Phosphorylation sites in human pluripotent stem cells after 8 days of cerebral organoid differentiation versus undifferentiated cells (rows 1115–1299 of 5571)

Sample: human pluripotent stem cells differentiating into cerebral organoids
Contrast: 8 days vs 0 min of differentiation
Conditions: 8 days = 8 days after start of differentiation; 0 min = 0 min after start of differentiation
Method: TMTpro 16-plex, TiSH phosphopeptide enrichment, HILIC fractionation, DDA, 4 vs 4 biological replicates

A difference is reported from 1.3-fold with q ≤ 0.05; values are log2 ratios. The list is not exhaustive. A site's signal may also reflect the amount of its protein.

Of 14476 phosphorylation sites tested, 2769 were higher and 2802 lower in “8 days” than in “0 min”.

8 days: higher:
Serine/threonine-protein phosphatase 2A 56 kDa regulatory subunit gamma isoform (PPP2R5C S526) [H0YJ75] — +1.3, 4/4 agree
CREB-regulated transcription coactivator 3 (CRTC3 S373) [Q6UUV7] — +1.3, 3/3 agree
Transmembrane protein 88 (TMEM88 S145) [Q6PEY1] — +1.3, 3/3 agree
Microtubule-associated protein 1A (MAP1A S1776) [P78559] — +1.3, 3/3 agree
Endoplasmic reticulum junction formation protein lunapark (LNPK S386) [Q9C0E8] — +1.3, 3/3 agree
E3 ubiquitin-protein ligase HECW2 (HECW2 S48) [Q9P2P5] — +1.3, 4/4 agree
Parathymosin (PTMS S101) [P20962] — +1.3, 4/4 agree
Ubiquitin-conjugating enzyme E2 J1 (UBE2J1 S266) [Q9Y385] — +1.3, 4/4 agree
Histone H1.5 (H1-5 S107) [P16401] — +1.3, 4/4 agree
Fidgetin (FIGN T400) [Q5HY92] — +1.3, 3/3 agree
Putative RNA-binding protein 15B (RBM15B S81) [Q8NDT2] — +1.3, 3/3 agree
Cell adhesion molecule 1 (CADM1 T392) [A0A087X1W8] — +1.3, 3/3 agree
Microtubule-associated protein 1A (MAP1A S896) [P78559] — +1.3, 4/4 agree
Single-stranded DNA-binding protein 4 (SSBP4 S341) [Q9BWG4] — +1.3, 4/4 agree
Transcription factor SOX-4 (SOX4 S354) [Q06945] — +1.3, 4/4 agree
Heterogeneous nuclear ribonucleoprotein U-like protein 2 (HNRNPUL2 S185) [Q1KMD3] — +1.3, 4/4 agree
GTP-binding protein REM 2 (REM2 S27) [Q8IYK8] — +1.3, 4/4 agree
Paralemmin-1 (PALM S162) [O75781] — +1.3, 3/3 agree
Centriolar coiled-coil protein of 110 kDa (CCP110 S170) [O43303] — +1.3, 4/4 agree
Rab11 family-interacting protein 1 (RAB11FIP1 S435) [Q6WKZ4] — +1.3, 2/2 agree
Cell cycle and apoptosis regulator protein 2 (CCAR2 S569) [Q8N163] — +1.3, 4/4 agree
Probable fibrosin-1 (FBRS S281) [Q9HAH7] — +1.3, 3/3 agree
GTP-binding protein REM 2 (REM2 S295) [Q8IYK8] — +1.3, 3/3 agree
Programmed cell death protein 4 (PDCD4 S94) [Q53EL6] — +1.3, 4/4 agree
Inositol-trisphosphate 3-kinase B (ITPKB T33) [P27987] — +1.3, 2/2 agree
SRC kinase signaling inhibitor 1 (SRCIN1 S987) [Q9C0H9] — +1.3, 2/2 agree
Transcription cofactor vestigial-like protein 4 (VGLL4 S262) [Q14135] — +1.3, 4/4 agree
Zinc finger protein 711 (ZNF711 S459) [Q9Y462] — +1.3, 4/4 agree
Neurabin-1 (PPP1R9A S840) [Q9ULJ8] — +1.3, 4/4 agree
Neuron navigator 1 (NAV1 S754) [Q8NEY1] — +1.3, 4/4 agree
ATPase WRNIP1 (WRNIP1 T116) [Q96S55] — +1.3, 4/4 agree
Heterochromatin protein 1-binding protein 3 (HP1BP3 S156) [Q5SSJ5] — +1.3, 4/4 agree
Ankyrin repeat domain-containing protein 6 (ANKRD6 S328) [Q9Y2G4] — +1.3, 3/3 agree
Microtubule-associated protein 1A (MAP1A S1146) [P78559] — +1.3, 4/4 agree
Partitioning defective 3 homolog (PARD3 S220) [Q8TEW0] — +1.3, 2/2 agree
DENN domain-containing protein 2B (DENND2B S622) [P78524] — +1.3, 3/3 agree
BCL-6 corepressor-like protein 1 (BCORL1 S1192) [Q5H9F3] — +1.3, 4/4 agree
Paralemmin-1 (PALM T141) [O75781] — +1.3, 4/4 agree
UPF0547 protein C16orf87 (C16orf87 S91) [Q6PH81] — +1.3, 4/4 agree
Ankyrin-1 (ANK1 S834) [P16157] — +1.3, 4/4 agree
MARCKS-related protein (MARCKSL1 S151) [P49006] — +1.3, 4/4 agree
TGF-beta-activated kinase 1 and MAP3K7-binding protein 2 (TAB2 S524) [Q9NYJ8] — +1.3, 3/3 agree
Girdin (CCDC88A S1717) [Q3V6T2] — +1.3, 2/2 agree
Afadin (AFDN S216) [P55196] — +1.3, 4/4 agree
Cadherin EGF LAG seven-pass G-type receptor 3 (CELSR3 S3140) [Q9NYQ7] — +1.3, 4/4 agree
CD99 antigen (CD99 S168) [P14209] — +1.3, 4/4 agree
Neuron navigator 1 (NAV1 T726) [Q8NEY1] — +1.3, 3/3 agree
Centrosomal protein of 170 kDa (CEP170 S881) [Q5SW79] — +1.3, 3/3 agree
Zinc finger protein with KRAB and SCAN domains 8 (ZKSCAN8 S177) [Q15776] — +1.3, 4/4 agree
1-phosphatidylinositol 4,5-bisphosphate phosphodiesterase eta-1 (PLCH1 S1535) [Q4KWH8] — +1.3, 3/3 agree
Bromodomain adjacent to zinc finger domain protein 1A (BAZ1A T731) [Q9NRL2] — +1.3, 4/4 agree
High affinity 3',5'-cyclic-AMP phosphodiesterase 7A (PDE7A S113) [Q13946] — +1.3, 3/3 agree
Gap junction alpha-1 protein (GJA1 S306) [P17302] — +1.2, 4/4 agree
Neuron navigator 1 (NAV1 T627) [Q8NEY1] — +1.2, 2/2 agree
Ankyrin-2 (ANK2 S1879) [Q01484] — +1.2, 3/3 agree
DNA topoisomerase 2-beta (TOP2B T1403) [Q02880] — +1.2, 4/4 agree
Zinc finger protein 148 (ZNF148 S665) [Q9UQR1] — +1.2, 4/4 agree
Zinc finger E-box-binding homeobox 2 (ZEB2 S1203) [O60315] — +1.2, 2/2 agree
Zinc finger protein 521 (ZNF521 S1185) [Q96K83] — +1.2, 4/4 agree
182 kDa tankyrase-1-binding protein (TNKS1BP1 S1545) [Q9C0C2] — +1.2, 4/4 agree
Band 4.1-like protein 5 (EPB41L5 S517) [Q9HCM4] — +1.2, 4/4 agree
Inositol hexakisphosphate and diphosphoinositol-pentakisphosphate kinase 2 (PPIP5K2 S1006) [O43314] — +1.2, 4/4 agree
Core histone macro-H2A.2 (MACROH2A2 S173) [Q9P0M6] — +1.2, 3/3 agree
Disco-interacting protein 2 homolog B (DIP2B T104) [Q9P265] — +1.2, 3/3 agree
Lamin-B1 (LMNB1 S404) [P20700] — +1.2, 4/4 agree
BAR/IMD domain-containing adapter protein 2 (BAIAP2 S454) [Q9UQB8] — +1.2, 4/4 agree
Zinc finger protein 516 (ZNF516 S546) [Q92618] — +1.2, 4/4 agree
Transcription elongation factor A protein-like 3 (TCEAL3 S121) [Q969E4] — +1.2, 4/4 agree
Microtubule-associated protein 1B (MAP1B S1265) [P46821] — +1.2, 4/4 agree
CREB-regulated transcription coactivator 3 (CRTC3 S164) [Q6UUV7] — +1.2, 3/3 agree
Neuron navigator 1 (NAV1 S452) [Q8NEY1] — +1.2, 4/4 agree
Phostensin (PPP1R18 S228) [Q6NYC8] — +1.2, 2/2 agree
Histone H1.5 (H1-5 S116) [P16401] — +1.2, 4/4 agree
ADP-ribosylation factor GTPase-activating protein 3 (ARFGAP3 S231) [Q9NP61] — +1.2, 2/2 agree
Protein jagged-1 (JAG1 S1210) [P78504] — +1.2, 4/4 agree
CLIP-associating protein 1 (CLASP1 S676) [Q7Z460] — +1.2, 4/4 agree
CAP-Gly domain-containing linker protein 1 (CLIP1 S348) [P30622] — +1.2, 2/2 agree
Capping protein-inhibiting regulator of actin dynamics (CRACD S1042) [Q6ZU35] — +1.2, 4/4 agree
BAR/IMD domain-containing adapter protein 2 (BAIAP2 T455) [Q9UQB8] — +1.2, 3/3 agree
SHC-transforming protein 1 (SHC1 S139) [P29353] — +1.2, 4/4 agree
Microtubule-associated protein 1A (MAP1A S667) [P78559] — +1.2, 4/4 agree
Ribosomal protein S6 kinase alpha-3 (RPS6KA3 S715) [P51812] — +1.2, 3/3 agree
Histone H1.10 (H1-10 S31) [Q92522] — +1.2, 4/4 agree
Centrosomal protein of 170 kDa (CEP170 S667) [Q5SW79] — +1.2, 4/4 agree
Microtubule-associated protein 1B (MAP1B S1965) [P46821] — +1.2, 4/4 agree
Fibroblast growth factor receptor substrate 2 (FRS2 S365) [Q8WU20] — +1.2, 2/2 agree
Microtubule-associated protein 1B (MAP1B S832) [P46821] — +1.2, 4/4 agree
SWI/SNF complex subunit SMARCC2 (SMARCC2 S813) [Q8TAQ2] — +1.2, 4/4 agree
Serine/threonine-protein kinase LATS1 (LATS1 S464) [O95835] — +1.2, 4/4 agree
Cyclic AMP-dependent transcription factor ATF-2 (ATF2 S136) [P15336] — +1.2, 4/4 agree
Transcription factor SOX-5 (SOX5 S126) [P35711] — +1.2, 2/2 agree
Centrin-2 (CETN2 T26) [P41208] — +1.2, 2/2 agree
Fascin (FSCN1 S39) [Q16658] — +1.2, 3/3 agree

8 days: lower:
RAD51-associated protein 1 (RAD51AP1 S294) [Q96B01] — -1.1, 4/4 agree
Transport and Golgi organization protein 1 homolog (MIA3 S358) [Q5JRA6] — -1.1, 2/2 agree
Ribosomal RNA processing protein 1 homolog B (RRP1B S706) [Q14684] — -1.1, 4/4 agree
Origin recognition complex subunit 1 (ORC1 S273) [Q13415] — -1.1, 2/2 agree
Protein FAM83B (FAM83B S664) [Q5T0W9] — -1.1, 2/2 agree
Na(+)/H(+) exchange regulatory cofactor NHE-RF1 (NHERF1 S294) [O14745] — -1.1, 3/3 agree
E3 SUMO-protein ligase RanBP2 (RANBP2 T2613) [P49792] — -1.1, 4/4 agree
Histone H2AX (H2AX T121) [P16104] — -1.1, 3/3 agree
Proliferation marker protein Ki-67 (MKI67 S1071) [P46013] — -1.1, 4/4 agree
F-box only protein 46 (FBXO46 S240) [Q6PJ61] — -1.1, 4/4 agree
E3 ubiquitin-protein ligase HUWE1 (HUWE1 T2366) [Q7Z6Z7] — -1.0, 4/4 agree
Zinc finger Ran-binding domain-containing protein 2 (ZRANB2 S280) [O95218] — -1.0, 4/4 agree
cAMP-regulated phosphoprotein 19 (ARPP19 S23) [P56211] — -1.0, 2/2 agree
Rap1 GTPase-activating protein 2 (RAP1GAP2 S544) [Q684P5] — -1.0, 2/2 agree
E3 ubiquitin-protein ligase TRIM71 (TRIM71 S147) [Q2Q1W2] — -1.0, 3/3 agree
Mitotic checkpoint serine/threonine-protein kinase BUB1 (BUB1 S596) [O43683] — -1.0, 4/4 agree
Mis18-binding protein 1 (MIS18BP1 T161) [Q6P0N0] — -1.0, 2/2 agree
Solute carrier family 35 member F2 (SLC35F2 S371) [Q8IXU6] — -1.0, 4/4 agree
Sickle tail protein homolog (KIAA1217 S1568) [Q5T5P2] — -1.0, 4/4 agree
Deoxynucleotidyltransferase terminal-interacting protein 2 (DNTTIP2 T433) [Q5QJE6] — -1.0, 3/3 agree
LINE-1 type transposase domain-containing protein 1 (L1TD1 T149) [Q5T7N2] — -1.0, 2/2 agree
Maternal embryonic leucine zipper kinase (MELK S498) [Q14680] — -1.0, 2/2 agree
Sorbin and SH3 domain-containing protein 2 (SORBS2 S299) [O94875] — -1.0, 4/4 agree
Nucleolar RNA helicase 2 (DDX21 S13) [Q9NR30] — -1.0, 4/4 agree
Nucleolin (NCL S67) [P19338] — -1.0, 4/4 agree
DNA topoisomerase 2-alpha (TOP2A S1393) [P11388] — -1.0, 3/3 agree
Ribosomal L1 domain-containing protein 1 (RSL1D1 S361) [O76021] — -1.0, 4/4 agree
LIM domain only protein 7 (LMO7 S1423) [Q8WWI1] — -1.0, 3/3 agree
Microtubule-associated protein (MAP4 S636) [P27816] — -1.0, 3/3 agree
Claspin (CLSPN S1289) [Q9HAW4] — -1.0, 3/3 agree
Eukaryotic translation initiation factor 2-alpha kinase 3 (EIF2AK3 T557) [Q9NZJ5] — -1.0, 4/4 agree
Rho GTPase-activating protein 39 (ARHGAP39 S388) [Q9C0H5] — -1.0, 2/2 agree
Caspase recruitment domain-containing protein 11 (CARD11 S925) [Q9BXL7] — -1.0, 2/2 agree
Connector enhancer of kinase suppressor of ras 2 (CNKSR2 S325) [Q8WXI2] — -1.0, 4/4 agree
Synaptosomal-associated protein 23 (SNAP23 S110) [O00161] — -1.0, 3/3 agree
SH3 and PX domain-containing protein 2A (SH3PXD2A S696) [H0Y507] — -1.0, 2/2 agree
Trans-Golgi network integral membrane protein 2 (TGOLN2 S298) [O43493] — -1.0, 4/4 agree
Dystonin (DST S2545) [Q03001] — -1.0, 3/3 agree
TRIO and F-actin-binding protein (TRIOBP S710) [Q9H2D6] — -1.0, 4/4 agree
Beta/gamma crystallin domain-containing protein 1 (CRYBG1 S510) [Q9Y4K1] — -1.0, 3/3 agree
Semaphorin-6A (SEMA6A S698) [Q9H2E6] — -1.0, 4/4 agree
Rho guanine nucleotide exchange factor 6 (ARHGEF6 S225) [Q15052] — -1.0, 3/3 agree
Protein FAM83B (FAM83B S869) [Q5T0W9] — -1.0, 4/4 agree
SH3 domain-binding protein 4 (SH3BP4 S271) [Q9P0V3] — -1.0, 3/3 agree
Ubiquitin-associated protein 2 (UBAP2 T657) [Q5T6F2] — -1.0, 4/4 agree
Na(+)/H(+) exchange regulatory cofactor NHE-RF1 (NHERF1 S291) [O14745] — -1.0, 4/4 agree
Retroelement silencing factor 1 (RESF1 S1744) [Q9HCM1] — -1.0, 4/4 agree
Eukaryotic translation initiation factor 4 gamma 1 (EIF4G1 S1147) [Q04637] — -1.0, 4/4 agree
Proliferation marker protein Ki-67 (MKI67 S2708) [P46013] — -1.0, 4/4 agree
Structural maintenance of chromosomes protein 6 (SMC6 S11) [Q96SB8] — -1.0, 4/4 agree
Phosphatidylinositol 4-phosphate 3-kinase C2 domain-containing subunit alpha (PIK3C2A S108) [O00443] — -1.0, 3/3 agree
Neuron navigator 2 (NAV2 S1241) [A0A0A0MTL4] — -1.0, 4/4 agree
Mis18-binding protein 1 (MIS18BP1 S1104) [Q6P0N0] — -1.0, 4/4 agree
Apoptotic chromatin condensation inducer in the nucleus (ACIN1 S595) [Q9UKV3] — -1.0, 3/3 agree
B-cell CLL/lymphoma 9-like protein (BCL9L S21) [Q86UU0] — -1.0, 4/4 agree
General transcription factor II-I (GTF2I S210) [P78347] — -1.0, 2/2 agree
Proliferation marker protein Ki-67 (MKI67 S859) [P46013] — -1.0, 4/4 agree
PC4 and SFRS1-interacting protein (PSIP1 S171) [O75475] — -1.0, 3/3 agree
Histone-lysine N-methyltransferase SETDB1 (SETDB1 S1066) [Q15047] — -1.0, 4/4 agree
Nucleolar protein 14 (NOP14 S96) [P78316] — -1.0, 4/4 agree
1-phosphatidylinositol 4,5-bisphosphate phosphodiesterase beta-3 (PLCB3 S474) [Q01970] — -1.0, 4/4 agree
MYND-type zinc finger-containing chromatin reader ZMYND8 (ZMYND8 S610) [Q9ULU4] — -1.0, 4/4 agree
Tight junction protein 2 (TJP2 S961) [Q9UDY2] — -1.0, 4/4 agree
Nuclear speckle splicing regulatory protein 1 (NSRP1 S291) [Q9H0G5] — -1.0, 4/4 agree
Ankyrin repeat domain-containing protein 17 (ANKRD17 S2067) [O75179] — -1.0, 4/4 agree
Telomeric repeat-binding factor 1 (TERF1 T371) [P54274] — -1.0, 4/4 agree
Serine/threonine-protein kinase greatwall (MASTL S512) [Q96GX5] — -1.0, 3/3 agree
Apoptosis-stimulating of p53 protein 1 (PPP1R13B S566) [Q96KQ4] — -1.0, 4/4 agree
Plastin-3 (PLS3 S540) [P13797] — -1.0, 3/3 agree
Nuclear receptor corepressor 2 (NCOR2 T2392) [Q9Y618] — -1.0, 3/3 agree
Rho guanine nucleotide exchange factor 5 (ARHGEF5 S978) [Q12774] — -1.0, 2/2 agree
Arf-GAP with Rho-GAP domain, ANK repeat and PH domain-containing protein 3 (ARAP3 S695) [Q8WWN8] — -1.0, 4/4 agree
tRNA endonuclease ANKZF1 (ANKZF1 S56) [Q9H8Y5] — -1.0, 4/4 agree
Lysine-rich nucleolar protein 1 (KNOP1 S265) [Q1ED39] — -1.0, 4/4 agree
Glutamine and serine-rich protein 1 (QSER1 S615) [Q2KHR3] — -1.0, 4/4 agree
DNA (cytosine-5)-methyltransferase 1 (DNMT1 S127) [P26358] — -1.0, 4/4 agree
Neuron navigator 2 (NAV2 S1922) [A0A0A0MTL4] — -1.0, 4/4 agree
KATNB1-like protein 1 (KATNBL1 S61) [Q9H079] — -1.0, 4/4 agree
Myb-binding protein 1A (MYBBP1A S1267) [Q9BQG0] — -1.0, 4/4 agree
Cell division cycle-associated protein 2 (CDCA2 S400) [Q69YH5] — -1.0, 3/3 agree
Membrane-associated guanylate kinase, WW and PDZ domain-containing protein 1 (MAGI1 S1395) [Q96QZ7] — -1.0, 4/4 agree
Cyclin-F (CCNF S577) [P41002] — -1.0, 4/4 agree
Rap1 GTPase-activating protein 2 (RAP1GAP2 S558) [Q684P5] — -1.0, 4/4 agree
Zinc finger FYVE domain-containing protein 21 (ZFYVE21 S17) [Q9BQ24] — -1.0, 4/4 agree
Cingulin (CGN S155) [Q9P2M7] — -1.0, 4/4 agree
ATP-dependent RNA helicase DDX24 (DDX24 S287) [Q9GZR7] — -1.0, 4/4 agree
Serine/arginine repetitive matrix protein 1 (SRRM1 S207) [Q8IYB3] — -1.0, 4/4 agree
Synaptotagmin-7 (SYT7 T58) [O43581] — -1.0, 4/4 agree
WD repeat and HMG-box DNA-binding protein 1 (WDHD1 S1090) [O75717] — -1.0, 2/2 agree
LINE-1 type transposase domain-containing protein 1 (L1TD1 S557) [Q5T7N2] — -1.0, 2/2 agree
Replication factor C subunit 1 (RFC1 S312) [P35251] — -1.0, 4/4 agree
Tight junction protein ZO-1 (TJP1 S1413) [Q07157] — -1.0, 3/3 agree